Title: ght2 (High-affinity glucose transporter ght2) in Schizosaccharomyces pombe [O74969]

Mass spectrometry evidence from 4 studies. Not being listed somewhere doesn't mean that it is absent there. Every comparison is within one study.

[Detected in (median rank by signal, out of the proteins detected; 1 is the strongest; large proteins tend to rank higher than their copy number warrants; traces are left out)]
• cultured cells  no. 1100 of 2400 (3 studies)

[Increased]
• Schizosaccharomyces pombe whole-cell lysates; phosphate-free medium for 4 h vs before starvation: 1.5x
• Schizosaccharomyces pombe whole-cell lysates; phosphate-free medium for 8 h vs before starvation: 1.4x

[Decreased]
• Schizosaccharomyces pombe whole-cell lysates; phosphate-free medium for 24 h vs before starvation: 1.7x